Title: NDUFB10, NADH:ubiquinone oxidoreductase subunit B10 in Chlorocebus sabaeus

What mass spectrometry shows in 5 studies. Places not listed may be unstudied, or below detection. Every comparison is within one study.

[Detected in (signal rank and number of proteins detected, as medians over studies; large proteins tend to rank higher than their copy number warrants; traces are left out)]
  COS-7 cells; rank 1500 of 7900 (1 study)
  Vero E6 cells (Chlorocebus sabaeus with Severe acute respiratory syndrome coronavirus 2); rank 1300 of 4400 (3 studies, 840 to 1800)
  Vero E6 cells; rank 1900 of 6100 (1 study)

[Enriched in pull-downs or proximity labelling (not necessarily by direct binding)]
  GFP-Rac1 P29S/Q61L pull-down vs GFP alone [anti-GFP pull-downs from transfected COS7 cells]: quantified only in Rac1 P29S/Q61L (n=3)